== Protein content of untreated primary human hepatocyte 3D spheroids after two weeks in culture [1-532 of 3197] ==

Cryopreserved primary human hepatocytes from three liver donors were aggregated into 3D spheroids in ultra-low attachment plates. After initial aggregation they were moved to a serum-free Williams E medium containing insulin, dexamethasone, transferrin and selenium. They were then kept untreated for two weeks. Spheroids like these are used to study drug metabolism and transport because they stay differentiated for weeks.

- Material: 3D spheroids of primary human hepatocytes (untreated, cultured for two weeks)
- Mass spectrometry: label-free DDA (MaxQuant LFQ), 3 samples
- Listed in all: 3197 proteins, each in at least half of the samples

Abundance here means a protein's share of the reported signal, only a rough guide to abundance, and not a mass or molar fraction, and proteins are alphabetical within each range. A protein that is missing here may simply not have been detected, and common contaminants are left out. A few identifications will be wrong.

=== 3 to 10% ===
Actin, cytoplasmic 2 (ACTG1).

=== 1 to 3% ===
All-trans-retinol dehydrogenase [NAD(+)] ADH1B (ADH1B); Alcohol dehydrogenase 1C (ADH1C); Fructose-bisphosphate aldolase B (ALDOB); Carbamoyl-phosphate synthase [ammonia], mitochondrial (CPS1); Fatty acid-binding protein, liver (FABP1); Hydroxymethylglutaryl-CoA synthase, mitochondrial (HMGCS2).

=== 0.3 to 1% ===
3-ketoacyl-CoA thiolase, mitochondrial (ACAA2); Acetyl-CoA acetyltransferase, mitochondrial (ACAT1); All-trans-retinol dehydrogenase [NAD(+)] ADH4 (ADH4); Alanine--glyoxylate aminotransferase (AGXT); Aldehyde dehydrogenase 1A1 (ALDH1A1); Aldehyde dehydrogenase, mitochondrial (ALDH2); Annexin A2 (ANXA2/ANXA2P2); Apolipoprotein E (APOE); ATP synthase F(1) complex subunit alpha, mitochondrial (ATP5F1A); ATP synthase F(1) complex subunit beta, mitochondrial (ATP5F1B); Liver carboxylesterase 1 (CES1); Clusterin (CLU); Cathepsin D (CTSD); Cytochrome b5 (CYB5A); 2,4-dienoyl-CoA reductase [(3E)-enoyl-CoA-producing], mitochondrial (DECR1); Enoyl-CoA hydratase, mitochondrial (ECHS1); Putative elongation factor 1-alpha-like 3 (EEF1A1P5/EEF1A1); Epoxide hydrolase 1 (EPHX1); Fibrinogen alpha chain (FGA).
Fibrinogen gamma chain (FGG); Glyceraldehyde-3-phosphate dehydrogenase (GAPDH); Glycine amidinotransferase, mitochondrial (GATM); Glutamate dehydrogenase 1, mitochondrial (GLUD1); Histone H2A type 1-C (H2AC6/H2AC25/H2AC4/…); Histone H2B type 1-L (H2BC13/H2BC14/H2BC15/…); Histone H4 (H4C1); Endoplasmin (HSP90B1); Heat shock protein beta-1 (HSPB1); 60 kDa heat shock protein, mitochondrial (HSPD1); Isocitrate dehydrogenase [NADP], mitochondrial (IDH2); Keratin, type I cytoskeletal 18 (KRT18); Keratin, type II cytoskeletal 8 (KRT8); L-lactate dehydrogenase A chain (LDHA); Protein disulfide-isomerase (P4HB); Protein disulfide-isomerase A3 (PDIA3); Phosphatidylethanolamine-binding protein 1 (PEBP1); Peptidyl-prolyl cis-trans isomerase A (PPIA); Peroxiredoxin-1 (PRDX1).
Solute carrier family 25 member 3 (SLC25A3); Superoxide dismutase [Cu-Zn] (SOD1); Superoxide dismutase [Mn], mitochondrial (SOD2); Triosephosphate isomerase (TPI1); Thiosulfate sulfurtransferase (TST); Tubulin alpha-1B chain (TUBA1B/TUBA1A/TUBA3D/…); Thioredoxin (TXN); Ubiquitin-ribosomal protein eL40 fusion protein (UBA52/RPS27A/UBB/…); UDP-glucuronosyltransferase 2B7 (UGT2B7); Vitronectin (VTN).

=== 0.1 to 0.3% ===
4-aminobutyrate aminotransferase, mitochondrial (ABAT); 3-ketoacyl-CoA thiolase, peroxisomal (ACAA1); Medium-chain specific acyl-CoA dehydrogenase, mitochondrial (ACADM); Short-chain specific acyl-CoA dehydrogenase, mitochondrial (ACADS); Short/branched chain specific acyl-CoA dehydrogenase, mitochondrial (ACADSB); Very long-chain specific acyl-CoA dehydrogenase, mitochondrial (ACADVL); Aconitate hydratase, mitochondrial (ACO2); Acyl-coenzyme A thioesterase 1 (ACOT1); Long-chain-fatty-acid--CoA ligase 1 (ACSL1); Acyl-coenzyme A synthetase ACSM2B, mitochondrial (ACSM2B); Alpha-actinin-4 (ACTN4); Alcohol dehydrogenase 1A (ADH1A); Alcohol dehydrogenase class-3 (ADH5); Apoptosis-inducing factor 1, mitochondrial (AIFM1); Adenylate kinase 4, mitochondrial (AK4); Aldo-keto reductase family 1 member A1 (AKR1A1); Aldo-keto reductase family 1 member B10 (AKR1B10); Aldo-keto reductase family 1 member C1 (AKR1C1); Aldo-keto reductase family 1 member C3 (AKR1C3); Aldo-keto reductase family 1 member D1 (AKR1D1); Albumin (ALB); Aldehyde dehydrogenase X, mitochondrial (ALDH1B1); Cytosolic 10-formyltetrahydrofolate dehydrogenase (ALDH1L1); Aldehyde dehydrogenase family 3 member A2 (ALDH3A2); Delta-1-pyrroline-5-carboxylate dehydrogenase, mitochondrial (ALDH4A1); Methylmalonate-semialdehyde/malonate-semialdehyde dehydrogenase [acylating], mitochondrial (ALDH6A1); 2-aminomuconic semialdehyde dehydrogenase (ALDH8A1); 4-trimethylaminobutyraldehyde dehydrogenase (ALDH9A1); Annexin A6 (ANXA6); Serum amyloid P-component (APCS).
Apolipoprotein B-100 (APOB); Apolipoprotein C-I (APOC1); Apolipoprotein C-III (APOC3); Arginase-1 (ARG1); Argininosuccinate synthase (ASS1); ATP synthase peripheral stalk subunit b, mitochondrial (ATP5PB); ATP synthase peripheral stalk subunit d, mitochondrial (ATP5PD); ATP synthase peripheral stalk subunit OSCP, mitochondrial (ATP5PO); D-beta-hydroxybutyrate dehydrogenase, mitochondrial (BDH1); Betaine--homocysteine S-methyltransferase 1 (BHMT); Flavin reductase (NADPH) (BLVRB); Carbonic anhydrase 2 (CA2); Calmodulin-3 (CALM3/CALM2/CALM1); Calreticulin (CALR); Calnexin (CANX); Catalase (CAT); Carbonyl reductase [NADPH] 1 (CBR1); Cofilin-1 (CFL1); Quinone oxidoreductase (CRYZ); Cathepsin B (CTSB); NADH-cytochrome b5 reductase 3 (CYB5R3); Cytochrome P450 2C19 (CYP2C19); Cytochrome P450 3A4 (CYP3A4); Acyl-CoA-binding protein (DBI); L-xylulose reductase (DCXR); D-dopachrome decarboxylase (DDT/DDTL); Delta(3,5)-Delta(2,4)-dienoyl-CoA isomerase, mitochondrial (ECH1); Peroxisomal bifunctional enzyme (EHHADH); Alpha-enolase (ENO1); Electron transfer flavoprotein subunit alpha, mitochondrial (ETFA).
Electron transfer flavoprotein subunit beta (ETFB); Fatty acid synthase (FASN); Fructose-1,6-bisphosphatase 1 (FBP1); Fibrinogen beta chain (FGB); Fumarate hydratase, mitochondrial (FH); Flavin-containing monooxygenase 5 (FMO5); Formimidoyltransferase-cyclodeaminase (FTCD); Glycine N-acyltransferase (GLYAT); Aspartate aminotransferase, cytoplasmic (GOT1); Aspartate aminotransferase, mitochondrial (GOT2); Glucose-6-phosphate isomerase (GPI); Glyoxylate reductase/hydroxypyruvate reductase (GRHPR); Glutathione S-transferase A2 (GSTA2); Glutathione S-transferase kappa 1 (GSTK1); Glutathione S-transferase omega-1 (GSTO1); Histone H1.2 (H1-2); Hydroxyacyl-coenzyme A dehydrogenase, mitochondrial (HADH); Trifunctional enzyme subunit alpha, mitochondrial (HADHA); Trifunctional enzyme subunit beta, mitochondrial (HADHB); 2-Hydroxyacid oxidase 1 (HAO1); Hemoglobin subunit alpha (HBA1); Hydroxymethylglutaryl-CoA lyase, mitochondrial (HMGCL); Heterogeneous nuclear ribonucleoproteins A2/B1 (HNRNPA2B1); Histidine-rich glycoprotein (HRG); 3-hydroxyacyl-CoA dehydrogenase type-2 (HSD17B10); Peroxisomal multifunctional enzyme type 2 (HSD17B4); Heat shock protein HSP 90-alpha (HSP90AA1); Endoplasmic reticulum chaperone BiP (HSPA5); Heat shock 70 kDa protein 6 (HSPA6/HSPA7); Heat shock cognate 71 kDa protein (HSPA8).
Stress-70 protein, mitochondrial (HSPA9); 10 kDa heat shock protein, mitochondrial (HSPE1); Serine protease HTRA2, mitochondrial (HTRA2); Isocitrate dehydrogenase [NADP] cytoplasmic (IDH1); Isovaleryl-CoA dehydrogenase, mitochondrial (IVD); Galectin-4 (LGALS4); Prelamin-A/C (LMNA); Amine oxidase [flavin-containing] A (MAOA); Amine oxidase [flavin-containing] B (MAOB); S-adenosylmethionine synthase isoform type-1 (MAT1A); Malate dehydrogenase, mitochondrial (MDH2); Microsomal glutathione S-transferase 1 (MGST1); 3-mercaptopyruvate sulfurtransferase (MPST); Myosin-9 (MYH9); Myosin light polypeptide 6 (MYL6); NAD kinase 2, mitochondrial (NADK2); NAD(P) transhydrogenase, mitochondrial (NNT); Ornithine transcarbamylase, mitochondrial (OTC); Pyruvate carboxylase, mitochondrial (PC); Phosphoenolpyruvate carboxykinase [GTP], mitochondrial (PCK2); Profilin-1 (PFN1); Phosphoglycerate kinase 1 (PGK1); Phosphoglucomutase-1 (PGM1); Membrane-associated progesterone receptor component 1 (PGRMC1); Prohibitin 1 (PHB1); Prohibitin-2 (PHB2); Peptidyl-prolyl cis-trans isomerase B (PPIB); Thioredoxin-dependent peroxide reductase, mitochondrial (PRDX3); Peroxiredoxin-6 (PRDX6); Prostaglandin reductase 1 (PTGR1).
Retinol dehydrogenase 16 (RDH16); 2-iminobutanoate/2-iminopropanoate deaminase (RIDA); Large ribosomal subunit protein uL30 (RPL7); Large ribosomal subunit protein P2 (RPLP2); Small ribosomal subunit protein uS10 (RPS20); Small COPII coat GTPase SAR1B (SAR1B); Sarcosine dehydrogenase, mitochondrial (SARDH); Sterol carrier protein 2 (SCP2); Alpha-1-antitrypsin (SERPINA1); Electrogenic aspartate/glutamate antiporter SLC25A13, mitochondrial (SLC25A13); ADP/ATP translocase 2 (SLC25A5); Succinate--CoA ligase [GDP-forming] subunit beta, mitochondrial (SUCLG2); Sulfotransferase 1A1 (SULT1A1); Sulfotransferase 2A1 (SULT2A1); Triokinase/FMN cyclase (TKFC); Transmembrane protein 205 (TMEM205); Thiol S-methyltransferase TMT1A (TMT1A); Tropomyosin alpha-1 chain (TPM1); Tubulin beta chain (TUBB); Tubulin beta-2A chain (TUBB2A/TUBB2B); Tubulin beta-4B chain (TUBB4B); UDP-glucose 6-dehydrogenase (UGDH); UTP--glucose-1-phosphate uridylyltransferase (UGP2); UDP-glucuronosyltransferase 1A6 (UGT1A6); UDP-glucuronosyltransferase 2B15 (UGT2B15); UDP-glucuronosyltransferase 2B4 (UGT2B4); Non-selective voltage-gated ion channel VDAC1 (VDAC1); 14-3-3 protein epsilon (YWHAE); 14-3-3 protein zeta/delta (YWHAZ).

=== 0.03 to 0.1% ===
Arylacetamide deacetylase (AADAC); ATP-binding cassette sub-family D member 3 (ABCD3); Putative protein-lysine deacylase ABHD14B (ABHD14B); Acetyl-CoA carboxylase 1 (ACACA); Cytoplasmic aconitate hydratase (ACO1); Acyl-coenzyme A thioesterase 13 (ACOT13); Peroxisomal acyl-coenzyme A oxidase 1 (ACOX1); Peroxisomal acyl-coenzyme A oxidase 2 (ACOX2); Long-chain-fatty-acid--CoA ligase 5 (ACSL5); Acyl-coenzyme A synthetase ACSM2A, mitochondrial (ACSM2A); Aminoacylase-1 (ACY1); Alcohol dehydrogenase 6 (ADH6); Glycogen debranching enzyme (AGL); Guanidino acid hydrolase, mitochondrial (AGMAT).
Adenosylhomocysteinase (AHCY); Neuroblast differentiation-associated protein AHNAK (AHNAK); Adenylate kinase 2, mitochondrial (AK2); GTP:AMP phosphotransferase AK3, mitochondrial (AK3); Aldo-keto reductase family 1 member C2 (AKR1C2); Aldo-keto reductase family 1 member C4 (AKR1C4); Aldo-keto reductase family 7 member A3 (AKR7A3); Succinate-semialdehyde dehydrogenase, mitochondrial (ALDH5A1); Alpha-aminoadipic semialdehyde dehydrogenase (ALDH7A1); Fructose-bisphosphate aldolase A (ALDOA); Annexin A4 (ANXA4); Annexin A5 (ANXA5); Adipocyte plasma membrane-associated protein (APMAP); Apolipoprotein A-I (APOA1).
Apolipoprotein C-II (APOC2); ADP-ribosylation factor 1 (ARF1/ARF3); ADP-ribosylation factor 4 (ARF4); Rho GDP-dissociation inhibitor 1 (ARHGDIA); PRA1 family protein 3 (ARL6IP5); Argininosuccinate lyase (ASL); Sodium/potassium-transporting ATPase subunit alpha-1 (ATP1A1); ATP synthase F(1) complex subunit gamma, mitochondrial (ATP5F1C); ATP synthase F(1) complex subunit delta, mitochondrial (ATP5F1D); ATP synthase F(0) complex subunit e, mitochondrial (ATP5ME); ATP synthase F(0) complex subunit f, mitochondrial (ATP5MF); ATP synthase F(0) complex subunit g, mitochondrial (ATP5MG); ATP synthase F(0) complex subunit k, mitochondrial (ATP5MK); Bile acid-CoA:amino acid N-acyltransferase (BAAT).
2-oxoisovalerate dehydrogenase subunit alpha, mitochondrial (BCKDHA); Complement component 1 Q subcomponent-binding protein, mitochondrial (C1QBP); Complement C3 (C3); Caldesmon (CALD1); Adenylyl cyclase-associated protein 1 (CAP1); Leucine-rich repeat transmembrane protein CCDC168 (CCDC168); T-complex protein 1 subunit gamma (CCT3); Ceramide synthase 2 (CERS2); Cocaine esterase (CES2); CDGSH iron-sulfur domain-containing protein 1 (CISD1); Cytoskeleton-associated protein 4 (CKAP4); Clathrin heavy chain 1 (CLTC); Carboxymethylenebutenolidase homolog (CMBL); UMP-CMP kinase (CMPK1).
Cytosolic non-specific dipeptidase (CNDP2); Cytochrome c oxidase subunit 4 isoform 1, mitochondrial (COX4I1); Cytochrome c oxidase subunit 5A, mitochondrial (COX5A); Cytochrome c oxidase subunit 5B, mitochondrial (COX5B); Cytochrome c oxidase subunit 7A2, mitochondrial (COX7A2); Carnitine O-palmitoyltransferase 2, mitochondrial (CPT2); Carnitine O-acetyltransferase (CRAT); Lambda-crystallin homolog (CRYL1); Citrate synthase, mitochondrial (CS); Exportin-2 (CSE1L); Cystatin-B (CSTB); Cathepsin Z (CTSZ); Sterol 26-hydroxylase, mitochondrial (CYP27A1); Cytochrome P450 2A6 (CYP2A6).
Cytochrome P450 2C8 (CYP2C8); Cytochrome P450 2C9 (CYP2C9); Cytochrome P450 2E1 (CYP2E1); Cytochrome P450 3A5 (CYP3A5); Cytochrome P450 4A11 (CYP4A11); Cytochrome P450 4F2 (CYP4F2); Dolichyl-diphosphooligosaccharide--protein glycosyltransferase 48 kDa subunit (DDOST); Delta(24)-sterol reductase (DHCR24); 7-dehydrocholesterol reductase (DHCR7); Dehydrogenase/reductase SDR family member 7 (DHRS7); Diablo IAP-binding mitochondrial protein (DIABLO); Dihydrolipoyllysine-residue succinyltransferase component of 2-oxoglutarate dehydrogenase complex, mitochondrial (DLST); Dimethylglycine dehydrogenase, mitochondrial (DMGDH); Dihydropyrimidinase (DPYS).
Enoyl-CoA hydratase domain-containing protein 2, mitochondrial (ECHDC2); Enoyl-CoA hydratase domain-containing protein 3, mitochondrial (ECHDC3); Enoyl-CoA delta isomerase 1, mitochondrial (ECI1); Enoyl-CoA delta isomerase 2 (ECI2); Elongation factor 1-beta (EEF1B2); Elongation factor 1-delta (EEF1D); Elongation factor 1-gamma (EEF1G); Elongation factor 2 (EEF2); Eukaryotic initiation factor 4A-I (EIF4A1); Eukaryotic translation initiation factor 5A-1 (EIF5A/EIF5AL1); Nucleoside diphosphate phosphatase ENTPD5 (ENTPD5); Bifunctional epoxide hydrolase 2 (EPHX2); Erlin-2 (ERLIN2); ERO1-like protein alpha (ERO1A).
Endoplasmic reticulum resident protein 29 (ERP29); S-formylglutathione hydrolase (ESD); Electron transfer flavoprotein-ubiquinone oxidoreductase, mitochondrial (ETFDH); Fumarylacetoacetase (FAH); Farnesyl pyrophosphate synthase (FDPS); Peptidyl-prolyl cis-trans isomerase FKBP2 (FKBP2); Filamin-B (FLNB); Flavin-containing monooxygenase 3 (FMO3); Fibronectin (FN1); Ferritin light chain (FTL); Galactokinase (GALK1); Galactose mutarotase (GALM); Neutral alpha-glucosidase AB (GANAB); Glutamine amidotransferase-like class 1 domain-containing protein 3, mitochondrial (GATD3).
1,4-alpha-glucan-branching enzyme (GBE1); Rab GDP dissociation inhibitor beta (GDI2); GH3 domain-containing protein (GHDC); Glycerol kinase (GK/GK3); Glycine dehydrogenase (decarboxylating), mitochondrial (GLDC); Glycerol-3-phosphate dehydrogenase [NAD(+)], cytoplasmic (GPD1); Glutathione reductase, mitochondrial (GSR); Glutathione S-transferase Mu 1 (GSTM1); Beta-glucuronidase (GUSB); Glycogen [starch] synthase, liver (GYS2); Histone H1.0 (H1-0); Histone H2B type 2-E (H2BC21/H2BC3/H2BC17/…); Histone H3.3 (H3-3A/H3C15/H3-4/…); GDH/6PGL endoplasmic bifunctional protein (H6PD).
Very-long-chain (3R)-3-hydroxyacyl-CoA dehydratase 3 (HACD3); Hydroxyacylglutathione hydrolase, mitochondrial (HAGH); Hepatoma-derived growth factor (HDGF); Homogentisate 1,2-dioxygenase (HGD); 3-hydroxyisobutyrate dehydrogenase, mitochondrial (HIBADH); 3-hydroxyisobutyryl-CoA hydrolase, mitochondrial (HIBCH); Adenosine 5'-monophosphoramidase HINT2 (HINT2); HLA class I histocompatibility antigen, A alpha chain (HLA-A); HLA class I histocompatibility antigen, B alpha chain (HLA-B); High mobility group protein B1 (HMGB1); Hydroxymethylglutaryl-CoA synthase, cytoplasmic (HMGCS1); Heterogeneous nuclear ribonucleoprotein A1 (HNRNPA1/HNRNPA1L2); Heterogeneous nuclear ribonucleoprotein A3 (HNRNPA3); Heterogeneous nuclear ribonucleoproteins C1/C2 (HNRNPC/HNRNPCL4/HNRNPCL1/…).
Heterogeneous nuclear ribonucleoprotein D0 (HNRNPD); Heterogeneous nuclear ribonucleoprotein H (HNRNPH1); Heterogeneous nuclear ribonucleoprotein K (HNRNPK); Heterogeneous nuclear ribonucleoprotein M (HNRNPM); Heterogeneous nuclear ribonucleoprotein U (HNRNPU); Haptoglobin (HP); 4-hydroxyphenylpyruvate dioxygenase (HPD); 11-beta-hydroxysteroid dehydrogenase 1 (HSD11B1); Estradiol 17-beta-dehydrogenase 11 (HSD17B11); Very-long-chain 3-oxoacyl-CoA reductase (HSD17B12); 17-beta-hydroxysteroid dehydrogenase 13 (HSD17B13); 17-beta-hydroxysteroid dehydrogenase type 2 (HSD17B2); 17-beta-hydroxysteroid dehydrogenase type 6 (HSD17B6); Hydroxysteroid dehydrogenase-like protein 2 (HSDL2).
Heat shock protein HSP 90-beta (HSP90AB1); Heat shock 70 kDa protein 1B (HSPA1B/HSPA1A); Hypoxia up-regulated protein 1 (HYOU1); MICOS complex subunit MIC60 (IMMT); Ras GTPase-activating-like protein IQGAP2 (IQGAP2); Isochorismatase domain-containing protein 2 (ISOC2); Ketohexokinase (KHK); Endoribonuclease LACTB2 (LACTB2); Cytosol aminopeptidase (LAP3); LIM and SH3 domain protein 1 (LASP1); Protein ERGIC-53 (LMAN1); Vesicular integral-membrane protein VIP36 (LMAN2); Methylcrotonoyl-CoA carboxylase subunit alpha, mitochondrial (MCCC1); Malate dehydrogenase, cytoplasmic (MDH1).
Malectin (MLEC); Corrinoid adenosyltransferase MMAB (MMAB); Methylmalonyl-CoA mutase, mitochondrial (MMUT); Molybdenum cofactor biosynthesis protein 1 (MOCS1); Mitochondrial pyruvate carrier 2 (MPC2); Moesin (MSN); Cytochrome c oxidase subunit 2 (MT-CO2); Mitochondrial carrier homolog 2 (MTCH2); C-1-tetrahydrofolate synthase, cytoplasmic (MTHFD1); Microsomal triglyceride transfer protein large subunit (MTTP); Myosin regulatory light chain 12A (MYL12A); Unconventional myosin-Ib (MYO1B); Nicotinamide phosphoribosyltransferase (NAMPT); Nucleolin (NCL).
Protein NipSnap homolog 1 (NIPSNAP1); Nucleoside diphosphate kinase A (NME1); Nicotinamide N-methyltransferase (NNMT); Nucleophosmin (NPM1); Alpha-1-acid glycoprotein 1 (ORM1); Phenylalanine-4-hydroxylase (PAH); Parkinson disease protein 7 (PARK7); Phenazine biosynthesis-like domain-containing protein (PBLD); Poly(rC)-binding protein 1 (PCBP1); Propionyl-CoA carboxylase beta chain, mitochondrial (PCCB); Programmed cell death 6-interacting protein (PDCD6IP); Pyruvate dehydrogenase E1 component subunit alpha, somatic form, mitochondrial (PDHA1); Pyruvate dehydrogenase E1 component subunit beta, mitochondrial (PDHB); Protein disulfide-isomerase A4 (PDIA4).
Protein disulfide-isomerase A6 (PDIA6); PDZ and LIM domain protein 1 (PDLIM1); Peroxisomal trans-2-enoyl-CoA reductase (PECR); Phosphoglycerate mutase 1 (PGAM1); 6-phosphogluconate dehydrogenase, decarboxylating (PGD); Phosphoacetylglucosamine mutase (PGM3); D-3-phosphoglycerate dehydrogenase (PHGDH); Peroxisomal sarcosine oxidase (PIPOX); Pyruvate kinase PKLR (PKLR); Pyridoxine-5'-phosphate oxidase (PNPO); Serum paraoxonase/arylesterase 1 (PON1); Serum paraoxonase/lactonase 3 (PON3); NADPH--cytochrome P450 reductase (POR); Inorganic pyrophosphatase (PPA1).
Inorganic pyrophosphatase 2, mitochondrial (PPA2); Peroxiredoxin-2 (PRDX2); Peroxiredoxin-4 (PRDX4); Peroxiredoxin-5, mitochondrial (PRDX5); Glucosidase 2 subunit beta (PRKCSH); Peroxiredoxin-like 2A (PRXL2A); Prosaposin (PSAP); Proteasome subunit alpha type-5 (PSMA5); 26S proteasome non-ATPase regulatory subunit 11 (PSMD11); Proteasome activator complex subunit 1 (PSME1); Glycogen phosphorylase, liver form (PYGL); Dihydropteridine reductase (QDPR); Ras-related protein Rab-1B (RAB1B); Ras-related protein Rab-5C (RAB5C).
Ras-related protein Rab-6A (RAB6A); Small ribosomal subunit protein RACK1 (RACK1); GTP-binding nuclear protein Ran (RAN); Receptor expression-enhancing protein 6 (REEP6); Large ribosomal subunit protein uL16 (RPL10); Large ribosomal subunit protein uL1 (RPL10A); Large ribosomal subunit protein uL5 (RPL11); Large ribosomal subunit protein eL13 (RPL13); Large ribosomal subunit protein uL13 (RPL13A/RPL13AP3); Large ribosomal subunit protein eL14 (RPL14); Large ribosomal subunit protein uL22 (RPL17); Large ribosomal subunit protein eL18 (RPL18); Large ribosomal subunit protein eL22 (RPL22); Large ribosomal subunit protein uL23 (RPL23A).
Large ribosomal subunit protein eL27 (RPL27); Large ribosomal subunit protein uL15 (RPL27A); Large ribosomal subunit protein eL29 (RPL29); Large ribosomal subunit protein uL3 (RPL3); Large ribosomal subunit protein uL4 (RPL4); Large ribosomal subunit protein uL18 (RPL5); Large ribosomal subunit protein eL6 (RPL6); Large ribosomal subunit protein eL8 (RPL7A); Large ribosomal subunit protein uL2 (RPL8); Large ribosomal subunit protein uL6 (RPL9); Large ribosomal subunit protein uL10 (RPLP0/RPLP0P6); Dolichyl-diphosphooligosaccharide--protein glycosyltransferase subunit 1 (RPN1); Dolichyl-diphosphooligosaccharide--protein glycosyltransferase subunit 2 (RPN2); Small ribosomal subunit protein uS17 (RPS11).
Small ribosomal subunit protein eS12 (RPS12); Small ribosomal subunit protein uS15 (RPS13); Small ribosomal subunit protein uS11 (RPS14); Small ribosomal subunit protein uS9 (RPS16); Small ribosomal subunit protein uS13 (RPS18); Small ribosomal subunit protein eS19 (RPS19); Small ribosomal subunit protein uS5 (RPS2); Small ribosomal subunit protein eS25 (RPS25); Ribosomal protein eS27-like (RPS27L); Small ribosomal subunit protein eS28 (RPS28); Small ribosomal subunit protein uS3 (RPS3); Small ribosomal subunit protein eS4, X isoform (RPS4X); Small ribosomal subunit protein eS6 (RPS6); Small ribosomal subunit protein eS7 (RPS7).
Small ribosomal subunit protein eS8 (RPS8); Small ribosomal subunit protein uS4 (RPS9); Small ribosomal subunit protein uS2 (RPSA/RPSA2); Ribosome-binding protein 1 (RRBP1); Reticulon-4 (RTN4); Protein S100-A10 (S100A10); Saccharopine dehydrogenase-like oxidoreductase (SCCPDH); Succinate dehydrogenase [ubiquinone] flavoprotein subunit, mitochondrial (SDHA); Succinate dehydrogenase [ubiquinone] iron-sulfur subunit, mitochondrial (SDHB); Protein transport protein Sec31A (SEC31A); Methanethiol oxidase (SELENBP1); Sideroflexin-1 (SFXN1); Serine hydroxymethyltransferase, cytosolic (SHMT1); Serine hydroxymethyltransferase, mitochondrial (SHMT2).
Mitochondrial 2-oxoglutarate/malate carrier protein (SLC25A11); Mitochondrial carnitine/acylcarnitine carrier protein (SLC25A20); Long-chain fatty acid transport protein 2 (SLC27A2); Long-chain fatty acid transport protein 5 (SLC27A5); Staphylococcal nuclease domain-containing protein 1 (SND1); Sorbin and SH3 domain-containing protein 2 (SORBS2); Sorbitol dehydrogenase (SORD); SPRY domain-containing protein 4 (SPRYD4); Spectrin alpha chain, non-erythrocytic 1 (SPTAN1); Spectrin beta chain, non-erythrocytic 1 (SPTBN1); Sulfide:quinone oxidoreductase, mitochondrial (SQOR); Translocon-associated protein subunit alpha (SSR1); Starch-binding domain-containing protein 1 (STBD1); Stomatin (STOM).
Dolichyl-diphosphooligosaccharide--protein glycosyltransferase subunit STT3A (STT3A); Succinate--CoA ligase [ADP/GDP-forming] subunit alpha, mitochondrial (SUCLG1); Surfeit locus protein 4 (SURF4); Heterogeneous nuclear ribonucleoprotein Q (SYNCRIP); Transgelin-2 (TAGLN2); Transaldolase (TALDO1); Very-long-chain enoyl-CoA reductase (TECR); Serotransferrin (TF); Protein-glutamine gamma-glutamyltransferase 2 (TGM2); Transketolase (TKT); Talin-1 (TLN1); Transmembrane emp24 domain-containing protein 10 (TMED10); Transmembrane emp24 domain-containing protein 9 (TMED9); Thymosin beta-4 (TMSB4X).
Tropomyosin alpha-3 chain (TPM3); Tripeptidyl-peptidase 1 (TPP1); Translationally-controlled tumor protein (TPT1); Tubulin alpha-4A chain (TUBA4A); Elongation factor Tu, mitochondrial (TUFM); Ubiquitin-like modifier-activating enzyme 1 (UBA1); UDP-glucuronosyltransferase 1A1 (UGT1A1); UDP-glucuronosyltransferase 1A4 (UGT1A4); UDP-glucuronosyltransferase 2B10 (UGT2B10); Beta-ureidopropionase (UPB1); Cytochrome b-c1 complex subunit 7 (UQCRB); Cytochrome b-c1 complex subunit 1, mitochondrial (UQCRC1); Cytochrome b-c1 complex subunit 2, mitochondrial (UQCRC2); Cytochrome b-c1 complex subunit Rieske, mitochondrial (UQCRFS1/UQCRFS1P1).
Vesicle-associated membrane protein-associated protein B/C (VAPB); Transitional endoplasmic reticulum ATPase (VCP); Non-selective voltage-gated ion channel VDAC2 (VDAC2); Vimentin (VIM); Y-box-binding protein 1 (YBX1); 14-3-3 protein beta/alpha (YWHAB).

Many of the most abundant proteins match mature hepatocyte function. They include the urea-cycle enzyme CPS1, fructose-metabolising aldolase B, liver fatty acid-binding protein and the ketogenic enzyme HMGCS2. Alcohol and aldehyde dehydrogenases (ADH1B, ADH1C, ADH4, ALDH2) and drug-handling enzymes such as CES1, EPHX1 and UGT2B7 also rank high, and so do the hepatocyte keratins KRT8 and KRT18. Values are each protein's share of the total protein signal, not absolute amounts.